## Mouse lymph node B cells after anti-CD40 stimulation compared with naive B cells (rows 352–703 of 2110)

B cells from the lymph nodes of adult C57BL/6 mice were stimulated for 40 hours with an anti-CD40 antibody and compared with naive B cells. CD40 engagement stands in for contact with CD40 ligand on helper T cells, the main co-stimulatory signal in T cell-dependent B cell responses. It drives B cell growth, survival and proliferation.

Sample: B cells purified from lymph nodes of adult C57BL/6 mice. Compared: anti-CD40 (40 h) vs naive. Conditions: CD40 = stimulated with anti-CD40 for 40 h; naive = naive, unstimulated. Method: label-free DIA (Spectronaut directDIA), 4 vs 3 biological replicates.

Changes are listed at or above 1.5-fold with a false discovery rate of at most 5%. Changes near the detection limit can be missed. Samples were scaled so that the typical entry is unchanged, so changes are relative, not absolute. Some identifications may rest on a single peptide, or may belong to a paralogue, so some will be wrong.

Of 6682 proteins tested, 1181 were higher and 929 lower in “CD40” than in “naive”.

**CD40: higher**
• Lig1 (DNA ligase 1) [4.5x]
• Hmbox1 (Homeobox-containing protein 1) [4.5x]
• Tarbp1 (tRNA (guanosine(18)-2'-O)-methyltransferase TARBP1) [4.5x]
• Itgb1 (Integrin beta-1) [4.5x]
• Nudt19 (Acyl-coenzyme A diphosphatase NUDT19) [4.4x]
• Tmprss13 (Transmembrane protease serine 13) [4.4x]
• Q91WE4 (UPF0729 protein C18orf32 homolog) [4.4x]
• Psme4 (Proteasome activator complex subunit 4) [4.4x]
• Rbp4 (Retinol-binding protein 4) [4.4x]
• Rnf181 (E3 ubiquitin-protein ligase RNF181) [4.4x]
• Q3TTL0 (Uncharacterized protein C3orf38 homolog) [4.4x]
• Efemp1 (EGF-containing fibulin-like extracellular matrix protein 1) [4.3x]
• Calcoco1 (Calcium-binding and coiled-coil domain-containing protein 1) [4.3x]
• Samsn1 (SAM domain-containing protein SAMSN-1) [4.3x]
• Cep63 (Centrosomal protein of 63 kDa) [4.3x]
• Arl6ip1 (ADP-ribosylation factor-like protein 6-interacting protein 1) [4.2x]
• Cuedc2 (CUE domain-containing protein 2) [4.2x]
• Stmn2 (Stathmin-2) [4.2x]
• Irgm2 (Immunity-related GTPase family M protein 2) [4.2x]
• Noa1 (Nitric oxide-associated protein 1) [4.1x]
• Bsg (Basigin) [4.1x]
• Mug1 (Murinoglobulin-1) [4.1x]
• Rrm1 (Ribonucleoside-diphosphate reductase large subunit) [4.1x]
• Dohh (Deoxyhypusine hydroxylase) [4.1x]
• Cox7c (Cytochrome c oxidase subunit 7C, mitochondrial) [4x]
• Fcrl5 (Fc receptor-like protein 5) [4x]
• Rftn1 (Raftlin) [4x]
• Zwint (Outer kinetochore KNL1 complex subunit ZWINT) [3.9x]
• Aven (Cell death regulator Aven) [3.9x]
• Klhdc4 (Kelch domain-containing protein 4) [3.9x]
• Sppl2a (Signal peptide peptidase-like 2A) [3.8x]
• Syngr2 (Synaptogyrin-2) [3.8x]
• Wdhd1 (WD repeat and HMG-box DNA-binding protein 1) [3.8x]
• Nkrf (NF-kappa-B-repressing factor) [3.7x]
• Naf1 (H/ACA ribonucleoprotein complex non-core subunit NAF1) [3.7x]
• Psat1 (Phosphoserine aminotransferase) [3.7x]
• Cdca7 (Cell division cycle-associated protein 7) [3.6x]
• Mif (Macrophage migration inhibitory factor) [3.6x]
• Selenow (Selenoprotein W) [3.6x]
• Serf2 (Small EDRK-rich factor 2) [3.5x]
• Slamf7 (SLAM family member 7) [3.5x]
• Rrp1b (Ribosomal RNA processing protein 1 homolog B) [3.5x]
• Larp4 (La-related protein 4) [3.5x]
• Comp (Cartilage oligomeric matrix protein) [3.5x]
• Nfat5 (Nuclear factor of activated T-cells 5) [3.5x]
• Rcor3 (REST corepressor 3) [3.5x]
• Tti2 (TELO2-interacting protein 2) [3.5x]
• Znrd2 (Protein ZNRD2) [3.5x]
• Cbx4 (E3 SUMO-protein ligase CBX4) [3.4x]
• Ttf2 (Transcription termination factor 2) [3.4x]
• Mcm3 (DNA replication licensing factor MCM3) [3.4x]
• Itga6 (Integrin alpha-6) [3.4x]
• Inf2 (Inverted formin-2) [3.4x]
• Slc31a1 (High affinity copper uptake protein 1) [3.4x]
• Pole (DNA polymerase epsilon catalytic subunit A) [3.4x]
• Gna14 (Guanine nucleotide-binding protein subunit alpha-14) [3.4x]
• Slc3a2 (Amino acid transporter heavy chain SLC3A2) [3.4x]
• Pola1 (DNA polymerase alpha catalytic subunit) [3.4x]
• Gid4 (Glucose-induced degradation protein 4 homolog) [3.3x]
• Mcm6 (DNA replication licensing factor MCM6) [3.3x]
• Bola3 (BolA-like protein 3) [3.3x]
• Dpcd (Protein DPCD) [3.3x]
• Junb (Transcription factor JunB) [3.3x]
• Taf12 (Transcription initiation factor TFIID subunit 12) [3.3x]
• Pisd (Phosphatidylserine decarboxylase proenzyme, mitochondrial) [3.3x]
• Vhl (von Hippel-Lindau disease tumor suppressor) [3.3x]
• Basp1 (Brain acid soluble protein 1) [3.3x]
• Fgb (Fibrinogen beta chain) [3.3x]
• Ppfibp2 (Liprin-beta-2) [3.3x]
• Icoslg (ICOS ligand) [3.2x]
• Kiaa0319l (Dyslexia-associated protein KIAA0319-like protein) [3.2x]
• Thbs1 (Thrombospondin-1) [3.2x]
• Cd82 (CD82 antigen) [3.2x]
• Tnfaip3 (Tumor necrosis factor alpha-induced protein 3) [3.2x]
• Bzw2 (eIF5-mimic protein 1) [3.2x]
• Zc3h12c (Probable ribonuclease ZC3H12C) [3.2x]
• Tpm1 (Tropomyosin alpha-1 chain) [3.2x]
• Rplp1 (Large ribosomal subunit protein P1) [3.2x]
• Pinx1 (PIN2/TERF1-interacting telomerase inhibitor 1) [3.2x]
• Rab3d (Ras-related protein Rab-3D) [3.2x]
• Nectin1 (Nectin-1) [3.2x]
• Tmem259 (Membralin) [3.2x]
• Abcc1 (Multidrug resistance-associated protein 1) [3.1x]
• Tmem243 (A0A0G2Transmembrane protein 243, mitochondrial) [3.1x]
• Rpl22l1 (Ribosomal protein eL22-like 1) [3.1x]
• Baiap2 (BAR/IMD domain-containing adapter protein 2) [3.1x]
• Ddx28 (Probable ATP-dependent RNA helicase DDX28) [3.1x]
• Clpb (Mitochondrial disaggregase) [3.1x]
• Cep97 (Centrosomal protein of 97 kDa) [3.1x]
• Mrpl42 (Large ribosomal subunit protein mL42) [3.1x]
• Ybx3 (Y-box-binding protein 3) [3.1x]
• Heatr3 (HEAT repeat-containing protein 3) [3.1x]
• Tnfrsf13b (Tumor necrosis factor receptor superfamily member 13B) [3.1x]
• Rpl4 (Large ribosomal subunit protein uL4) [3.1x]
• Mt2 (Metallothionein-2) [3x]
• Aebp2 (Zinc finger protein AEBP2) [3x]
• Col3a1 (Collagen alpha-1(III) chain) [3x]
• Dhrsx (Polyprenol dehydrogenase) [3x]
• H2bc26/H2bu2 (Histone H2B type 3-B) [3x]
• Fundc2 (FUN14 domain-containing protein 2) [3x]
• Cd44 (CD44 antigen) [3x]
• Nab1 (NGFI-A-binding protein 1) [3x]
• Dnajb12 (DnaJ homolog subfamily B member 12) [3x]
• Atxn10 (Ataxin-10) [2.9x]
• Cnnm3 (Metal transporter CNNM3) [2.9x]
• Lamtor5 (Ragulator complex protein LAMTOR5) [2.9x]
• Topbp1 (DNA topoisomerase 2-binding protein 1) [2.9x]
• Mrps10 (Small ribosomal subunit protein uS10m) [2.9x]
• Tcf12 (Transcription factor 12) [2.9x]
• Uri1 (Unconventional prefoldin RPB5 interactor) [2.9x]
• Prrc2b (Protein PRRC2B) [2.9x]
• Gigyf2 (GRB10-interacting GYF protein 2) [2.9x]
• Alcam (CD166 antigen) [2.9x]
• Optn (Optineurin) [2.9x]
• Il1rap (Interleukin-1 receptor accessory protein) [2.9x]
• Irf4 (Interferon regulatory factor 4) [2.9x]
• Abcc4 (ATP-binding cassette sub-family C member 4) [2.9x]
• Slc25a17 (Peroxisomal membrane protein PMP34) [2.8x]
• Chchd6 (MICOS complex subunit Mic25) [2.8x]
• Gemin6 (Gem-associated protein 6) [2.8x]
• Prim2 (DNA primase large subunit) [2.8x]
• Tmem41b (Transmembrane protein 41B) [2.8x]
• Pygo2 (Q3Pygopus 2) [2.8x]
• Fdps (Farnesyl pyrophosphate synthase) [2.8x]
• Coq8b (Atypical kinase COQ8B, mitochondrial) [2.8x]
• Txndc9 (Thioredoxin domain-containing protein 9) [2.8x]
• Fam53c (Protein FAM53C) [2.8x]
• Ftsj3 (pre-rRNA 2'-O-ribose RNA methyltransferase FTSJ3) [2.8x]
• Mcm7 (DNA replication licensing factor MCM7) [2.8x]
• Abcf2 (ATP-binding cassette sub-family F member 2) [2.8x]
• Arrdc1 (Arrestin domain-containing protein 1) [2.8x]
• Srm (Spermidine synthase) [2.8x]

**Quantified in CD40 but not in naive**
• Gins1 (DNA replication complex GINS protein PSF1) [4/4 replicates]
• Plscr1 (Phospholipid scramblase 1) [4/4 replicates]
• Pgpep1 (Pyroglutamyl-peptidase 1) [4/4 replicates]
• Sc5d (Lathosterol oxidase) [4/4 replicates]
• Heg1 (Protein HEG homolog 1) [4/4 replicates]
• Dctpp1 (dCTP pyrophosphatase 1) [4/4 replicates]
• Arhgap11a (Rho GTPase-activating protein 11A) [4/4 replicates]
• Eif4e3 (Eukaryotic translation initiation factor 4E type 3) [4/4 replicates]
• Rrn3 (RNA polymerase I-specific transcription initiation factor RRN3) [4/4 replicates]
• Plk1 (Serine/threonine-protein kinase PLK1) [4/4 replicates]
• Hydin (Hydrocephalus-inducing protein) [4/4 replicates]
• Tjp2 (Tight junction protein 2) [4/4 replicates]
• Tyw3 (tRNA wybutosine-synthesizing protein 3 homolog) [4/4 replicates]
• Cd9 (CD9 antigen) [4/4 replicates]
• Pole2 (DNA polymerase epsilon subunit 2) [4/4 replicates]
• Cry1 (Cryptochrome-1) [4/4 replicates]
• Il17ra (Interleukin-17 receptor A) [4/4 replicates]
• Pde3b (cGMP-inhibited 3',5'-cyclic phosphodiesterase 3B) [4/4 replicates]
• Dus2 (tRNA-dihydrouridine(20) synthase [NAD(P)+]-like) [4/4 replicates]
• Orai1 (Calcium release-activated calcium channel protein 1) [4/4 replicates]
• Stx11 (Syntaxin-11) [4/4 replicates]
• Cnot6 (CCR4-NOT transcription complex subunit 6) [4/4 replicates]
• DSCC1 (Sister chromatid cohesion protein DCC1) [4/4 replicates]
• Batf (Basic leucine zipper transcriptional factor ATF-like) [4/4 replicates]
• Cfp (Properdin) [4/4 replicates]
• Cox11 (Cytochrome c oxidase assembly protein COX11, mitochondrial) [4/4 replicates]
• Tmem167b (Protein kish-B) [4/4 replicates]
• Abcb6 (ATP-binding cassette sub-family B member 6) [4/4 replicates]
• Natd1 (Protein NATD1) [4/4 replicates]
• Shisa8 (Protein shisa-8) [4/4 replicates]
• Phlpp1 (PH domain leucine-rich repeat-containing protein phosphatase 1) [4/4 replicates]
• Nuak2 (NUAK family SNF1-like kinase 2) [4/4 replicates]
• Gem (GTP-binding protein GEM) [4/4 replicates]
• Pole4 (DNA polymerase epsilon subunit 4) [4/4 replicates]
• Qsox2 (Sulfhydryl oxidase 2) [4/4 replicates]
• Zkscan4 (B9OTTMUSG00000000421 protein) [4/4 replicates]
• Il2ra (Interleukin-2 receptor subunit alpha) [4/4 replicates]
• Gng12 (Guanine nucleotide-binding protein G(I)/G(S)/G(O) subunit gamma-12) [4/4 replicates]
• Lrrc58 (Leucine-rich repeat-containing protein 58) [4/4 replicates]
• Gmnn (Geminin) [4/4 replicates]
• Rad54l (DNA repair and recombination protein RAD54-like) [4/4 replicates]
• Mt1 (Metallothionein-1) [4/4 replicates]
• Dock1 (Dedicator of cytokinesis protein 1) [4/4 replicates]
• Myo15a (Unconventional myosin-XV) [4/4 replicates]
• Cebpzos (Protein CEBPZOS) [4/4 replicates]
• Vnn1 (Pantetheinase) [4/4 replicates]
• Dot1l (Q6Histone-lysine N-methyltransferase, H3 lysine-79 specific) [4/4 replicates]
• Desi2 (Deubiquitinase DESI2) [4/4 replicates]
• Ncbp2as2 (A0A0J9RIKEN cDNA 0610012G03 gene) [4/4 replicates]
• Fancl (E3 ubiquitin-protein ligase FANCL) [4/4 replicates]
• Clspn (Claspin) [4/4 replicates]
• Cetn4 (Centrin-4) [4/4 replicates]
• Tmem131 (Transmembrane protein 131) [4/4 replicates]
• Znf428 (Zinc finger protein 428) [4/4 replicates]
• Nuf2 (Kinetochore protein Nuf2) [4/4 replicates]
• Yipf6 (Protein YIPF6) [4/4 replicates]
• Slfn9 (Schlafen family member 9) [4/4 replicates]
• Sufu (Suppressor of fused homolog) [4/4 replicates]
• Trub2 (Pseudouridylate synthase TRUB2, mitochondrial) [4/4 replicates]
• Cd5 (T-cell surface glycoprotein CD5) [4/4 replicates]
• Ccnd2 (G1/S-specific cyclin-D2) [4/4 replicates]
• Maoa (Amine oxidase [flavin-containing] A) [4/4 replicates]
• Ankrd40 (Ankyrin repeat domain-containing protein 40) [4/4 replicates]
• Ppcdc (Phosphopantothenoylcysteine decarboxylase) [4/4 replicates]
• Golim4 (Golgi integral membrane protein 4) [4/4 replicates]
• Gatc (Glutamyl-tRNA(Gln) amidotransferase subunit C, mitochondrial) [4/4 replicates]
• Tpcn1 (Two pore calcium channel protein 1) [4/4 replicates]
• Ralgapa2 (Ral GTPase-activating protein subunit alpha-2) [4/4 replicates]
• Cnih1 (Protein cornichon homolog 1) [4/4 replicates]
• Map3k20 (Mitogen-activated protein kinase kinase kinase 20) [4/4 replicates]
• Slc23a2 (Solute carrier family 23 member 2) [4/4 replicates]
• Inip (SOSS complex subunit C) [4/4 replicates]
• Ceacam2 (Cell adhesion molecule CEACAM2) [4/4 replicates]
• Foxn2 (E9Q7Forkhead box N2) [4/4 replicates]
• Tmcc3 (Transmembrane and coiled-coil domain protein 3) [4/4 replicates]
• Fhl1 (Four and a half LIM domains protein 1) [4/4 replicates]
• Mpv17l2 (Mpv17-like protein 2) [4/4 replicates]
• Fam8a1 (Q3Family with sequence similarity 8, member A1) [4/4 replicates]
• Mid1ip1 (Mid1-interacting protein 1) [4/4 replicates]
• Pja1 (E3 ubiquitin-protein ligase Praja-1) [4/4 replicates]
• Mtg2 (A2Mitochondrial ribosome associated GTPase 2) [4/4 replicates]
• Ctsl (Procathepsin L) [4/4 replicates]
• Arv1 (Protein ARV1) [4/4 replicates]
• Spdl1 (Protein Spindly) [4/4 replicates]
• Tspan2 (Tetraspanin-2) [4/4 replicates]
• Stum (Protein stum homolog) [4/4 replicates]
• Lcmt2 (tRNA wybutosine-synthesizing protein 4) [4/4 replicates]
• Ppp1r13b (Apoptosis-stimulating of p53 protein 1) [4/4 replicates]
• Zfp120 (Zinc finger protein 120) [4/4 replicates]

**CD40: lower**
• Pgghg (Protein-glucosylgalactosylhydroxylysine glucosidase) [3.7x]
• Polm (DNA-directed DNA/RNA polymerase mu) [3.6x]
• Uqcrh (Cytochrome b-c1 complex subunit 6, mitochondrial) [3.6x]
• Fcsk (L-fucose kinase) [3.5x]
• Fbxo46 (F-box only protein 46) [3.5x]
• Matk (Megakaryocyte-associated tyrosine-protein kinase) [3.5x]
• Gins2 (DNA replication complex GINS protein PSF2) [3.4x]
• Abhd17a (Alpha/beta hydrolase domain-containing protein 17A) [3.4x]
• Dennd6a (Protein DENND6A) [3.4x]
• Znf319 (Zinc finger protein 319) [3.4x]
• Tbc1d14 (TBC1 domain family member 14) [3.4x]
• Srf (Serum response factor) [3.3x]
• Brpf3 (Bromodomain and PHD finger-containing protein 3) [3.3x]
• Fxyd5 (FXYD domain-containing ion transport regulator 5) [3.3x]
• Ltb (Lymphotoxin-beta) [3.3x]
• Cep135 (Centrosomal protein of 135 kDa) [3.3x]
• Odf2 (Outer dense fiber protein 2) [3.3x]
• Tmem222 (Transmembrane protein 222) [3.3x]
• Crot (Peroxisomal carnitine O-octanoyltransferase) [3.2x]
• Tdrd7 (Tudor domain-containing protein 7) [3.2x]
• Pot1 (Protection of telomeres protein 1) [3.2x]
• Haus1 (HAUS augmin-like complex subunit 1) [3.2x]
• Prkrip1 (PRKR-interacting protein 1) [3.2x]
• Ccdc71l (E9Q4Coiled-coil domain containing 71 like) [3.2x]
• Esrra (Steroid hormone receptor ERR1) [3.2x]
• Pea15 (Astrocytic phosphoprotein PEA-15) [3.2x]
• Clk4 (Dual specificity protein kinase CLK4) [3.2x]
• Sun1 (SUN domain-containing protein 1) [3.2x]
• Myh11 (Myosin-11) [3.1x]
• Ttc38 (Tetratricopeptide repeat protein 38) [3.1x]
• Stard3 (StAR-related lipid transfer protein 3) [3.1x]
• Sccpdh (Saccharopine dehydrogenase-like oxidoreductase) [3.1x]
• Atp6v0c (V-type proton ATPase 16 kDa proteolipid subunit c) [3.1x]
• Cyfip1 (Cytoplasmic FMR1-interacting protein 1) [3.1x]
• Dmac2l (ATP synthase subunit s, mitochondrial) [3.1x]
• Nlrc4 (NLR family CARD domain-containing protein 4) [3.1x]
• Oasl1 (2'-5'-oligoadenylate synthase-like protein 1) [3.1x]
• Hhex (Hematopoietically-expressed homeobox protein Hhex) [3x]
• Cep95 (Centrosomal protein of 95 kDa) [3x]
• Mplkip (M-phase-specific PLK1-interacting protein) [3x]
• Mdm1 (Nuclear protein MDM1) [3x]
• Abraxas1 (BRCA1-A complex subunit Abraxas 1) [3x]
• Atp6v0a2 (V-type proton ATPase 116 kDa subunit a 2) [3x]
• Mtrfr (Mitochondrial translation release factor in rescue) [3x]
• Elovl1 (Very long chain fatty acid elongase 1) [3x]
• Rb1cc1 (RB1-inducible coiled-coil protein 1) [3x]
• Bicral (BRD4-interacting chromatin-remodeling complex-associated protein-like) [3x]
• Cep120 (Centrosomal protein of 120 kDa) [3x]
• Srbd1 (S1 RNA-binding domain-containing protein 1) [3x]
• Ccdc90b (Coiled-coil domain-containing protein 90B, mitochondrial) [3x]
• Mrfap1 (MORF4 family-associated protein 1) [2.9x]
• Git2 (ARF GTPase-activating protein GIT2) [2.9x]
• Slc39a7 (Zinc transporter SLC39A7) [2.9x]
• Calhm2 (Calcium homeostasis modulator protein 2) [2.9x]
• Scrn3 (Secernin-3) [2.9x]
• Fmo2 (Dimethylaniline monooxygenase [N-oxide-forming] 2) [2.9x]
• Plekhm1 (Pleckstrin homology domain-containing family M member 1) [2.9x]
• Vps13d (B1Vacuolar protein sorting 13D) [2.9x]
• Cemip2 (Cell surface hyaluronidase) [2.9x]
• Tom1l2 (TOM1-like protein 2) [2.9x]
• Gxylt1 (Glucoside xylosyltransferase 1) [2.8x]
• Depdc5 (GATOR1 complex protein DEPDC5) [2.8x]
• Znf652 (Zinc finger protein 652) [2.8x]
• Ppp2r3c (Serine/threonine-protein phosphatase 2A regulatory subunit B'' subunit gamma) [2.8x]
• Mbd4 (Methyl-CpG-binding domain protein 4) [2.8x]
• Kif21b (Kinesin-like protein KIF21B) [2.8x]
• Snx19 (Sorting nexin-19) [2.8x]
• Dennd1c (DENN domain-containing protein 1C) [2.8x]
• Thap12 (52 kDa repressor of the inhibitor of the protein kinase) [2.8x]
• Znf385a (Zinc finger protein 385A) [2.8x]
• Ap1s2 (AP-1 complex subunit sigma-2) [2.8x]
• Zmiz1 (Zinc finger MIZ domain-containing protein 1) [2.8x]
• Oma1 (Metalloendopeptidase OMA1, mitochondrial) [2.8x]
• Hectd3 (E3 ubiquitin-protein ligase HECTD3) [2.8x]
• Znf639 (Zinc finger protein 639) [2.8x]
• Usp6nl (USP6 N-terminal-like protein) [2.8x]
• Snx8 (Sorting nexin-8) [2.7x]
• Mafk (Transcription factor MafK) [2.7x]
• Nlrx1 (NLR family member X1) [2.7x]
• Gtpbp3 (5-taurinomethyluridine-[tRNA] synthase subunit GTPB3, mitochondrial) [2.7x]
• Tcp11l2 (T-complex protein 11-like protein 2) [2.7x]
• Klf2 (Krueppel-like factor 2) [2.7x]
• Gimap6 (GTPase IMAP family member 6) [2.7x]
• Kmt5b (Histone-lysine N-methyltransferase KMT5B) [2.7x]
• Anxa2 (Annexin A2) [2.7x]
• Rbsn (Rabenosyn-5) [2.7x]
• Cep250 (Centrosome-associated protein CEP250) [2.7x]
• Zbtb14 (Zinc finger and BTB domain-containing protein 14) [2.7x]
• Eef2kmt (Protein-lysine N-methyltransferase EEF2KMT) [2.7x]
• Ddx59 (Probable ATP-dependent RNA helicase DDX59) [2.7x]
• Lgals3 (Galectin-3) [2.6x]
• Poc5 (Centrosomal protein POC5) [2.6x]
• Bcl2 (Apoptosis regulator Bcl-2) [2.6x]
• Csnk1g2 (Casein kinase I isoform gamma-2) [2.6x]
• Clk2 (Dual specificity protein kinase CLK2) [2.6x]
• Cbr3 (Carbonyl reductase [NADPH] 3) [2.6x]
• Pitpnm2 (Membrane-associated phosphatidylinositol transfer protein 2) [2.6x]
• Idnk (Probable gluconokinase) [2.6x]
• Usp12 (Ubiquitin carboxyl-terminal hydrolase 12) [2.6x]
• Sec61g (Protein transport protein Sec61 subunit gamma) [2.6x]
• Kbtbd11 (Kelch repeat and BTB domain-containing protein 11) [2.6x]
• Pnpla2 (Patatin-like phospholipase domain-containing protein 2) [2.6x]
• Cox5a (Cytochrome c oxidase subunit 5A, mitochondrial) [2.6x]
• Scly (Selenocysteine lyase) [2.6x]
• Crat (Carnitine O-acetyltransferase) [2.6x]
• Ppp6r2 (Serine/threonine-protein phosphatase 6 regulatory subunit 2) [2.6x]
• Lmbrd1 (Lysosomal cobalamin transport escort protein LMBD1) [2.6x]
• Ccdc71 (Coiled-coil domain-containing protein 71) [2.5x]
• Sh3pxd2a (SH3 and PX domain-containing protein 2A) [2.5x]
• Wdfy2 (WD repeat and FYVE domain-containing protein 2) [2.5x]
• Taf3 (Transcription initiation factor TFIID subunit 3) [2.5x]
• Cep44 (Centrosomal protein of 44 kDa) [2.5x]
• Adprm (Manganese-dependent ADP-ribose/CDP-alcohol diphosphatase) [2.5x]
• Dnajc30 (DnaJ homolog subfamily C member 30, mitochondrial) [2.5x]
• Gba2 (Non-lysosomal glucosylceramidase) [2.5x]
• Fcgrt (IgG receptor FcRn large subunit p51) [2.5x]
• Ccdc127 (Coiled-coil domain-containing protein 127) [2.5x]
• Prkx (cAMP-dependent protein kinase catalytic subunit PRKX) [2.5x]
• Q5EBG8 (Uncharacterized protein C1orf50 homolog) [2.5x]
• Myl1 (Myosin light chain 1/3, skeletal muscle isoform) [2.5x]
• Alkbh5 (RNA demethylase ALKBH5) [2.5x]
• Phf1 (PHD finger protein 1) [2.5x]
• Mast4 (Microtubule-associated serine/threonine-protein kinase 4) [2.5x]
• Rhof (Rho-related GTP-binding protein RhoF) [2.5x]
• Snapin (SNARE-associated protein Snapin) [2.5x]
• Fbxl8 (F-box/LRR-repeat protein 8) [2.5x]
• Shprh (E3 ubiquitin-protein ligase SHPRH) [2.5x]
• Micu1 (Calcium uptake protein 1, mitochondrial) [2.4x]
• Mga (MAX gene-associated protein) [2.4x]
• Zfyve26 (Zinc finger FYVE domain-containing protein 26) [2.4x]
• Arhgef18 (Rho guanine nucleotide exchange factor 18) [2.4x]